**Pdlim3 (PDZ and LIM domain protein 3), Rattus norvegicus**

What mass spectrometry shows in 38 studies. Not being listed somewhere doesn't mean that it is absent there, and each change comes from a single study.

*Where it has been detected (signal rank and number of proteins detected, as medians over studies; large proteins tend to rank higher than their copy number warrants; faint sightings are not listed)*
plantaris muscle; #78 of 1100 (1 study)
cardiac fibroblasts; #160 of 2800 (1 study)
skeletal muscle; #160 of 2600 (2 studies, 160 to 170)
muscle; #170 of 1400 (1 study)
primitive heart tube; #480 of 7100 (1 study)
colon; #240 of 1800 (1 study)
cardiomyocytes; #370 of 3500 (4 studies, 270 to 500)
right atrium; #500 of 5700 (1 study)
left atrium; #500 of 5600 (1 study)
tibialis anterior muscle; #200 of 640 (1 study)
gastrocnemius muscle; #220 of 400 (1 study)
heart ventricle; #600 of 2100 (1 study)
atrial cardiomyocytes; #1000 of 4400 (1 study)
right ventricle; #1200 of 5300 (1 study)
heart; #1000 of 4100 (10 studies, middle half 880 to 1300)
lung; #1500 of 5100 (3 studies, 1200 to 1500)
left ventricle; #1500 of 5400 (1 study)
Sertoli cells; #1400 of 4400 (1 study)
heart left ventricle; #1300 of 3300 (4 studies, 1200 to 2200)
heart primordium; #2200 of 7200 (1 study)
prostate; #1600 of 3900 (1 study)
cardiomyocyte-neuron co-culture; #1400 of 2500 (1 study)
spleen; #1500 of 2600 (1 study)
testis; #2100 of 4200 (2 studies, 1600 to 2600)
submandibular gland; #2500 of 4700 (1 study)
lateral septum; #2600 of 3800 (1 study)
spinal cord; #4200 of 6700 (2 studies, 4000 to 4300)

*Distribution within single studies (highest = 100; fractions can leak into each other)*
right atrium 100, left atrium 80, right ventricle 30, left ventricle 18
skeletal muscle 100, heart 8, lung 2, spleen 2, down to kidney 1
skeletal muscle 100, lung 7, testis 3, kidney 1

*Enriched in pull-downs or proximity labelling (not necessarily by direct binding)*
streptavidin pull-downs of biotinylated proteins from neonatal rat ventricular cardiomyocytes expressing BioID2; Cypher-BioID2 pull-down vs BioID2 alone: 4.8× (n=3)

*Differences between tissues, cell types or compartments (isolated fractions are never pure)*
Rattus norvegicus; cardiac fibroblasts vs cardiomyocytes: 2× higher (n=3)
femoral bone tissue of rats; defect callus with scaffold vs contralateral bone, diabetic rats, 21 days: 1.6× higher (n=4)
Rattus norvegicus; kidney vs lung: 9.5× lower (n=8, technical repeats)
heart tissue of rats; left atrium vs left ventricle: 4.4× higher (n=3)
Rattus norvegicus; lung vs kidney: 18× higher (n=4)
Rattus norvegicus; skeletal muscle vs liver, both fresh frozen: quantified only in muscle frozen (n=4)
heart tissue of rats; right atrium vs right ventricle: 2.9× higher (n=3)
Rattus norvegicus; skeletal muscle vs heart: 14× higher (n=8, technical repeats)
Rattus norvegicus; leg muscle vs kidney: 300× higher (n=4)
Rattus norvegicus; testis vs kidney: 8.6× higher (n=4)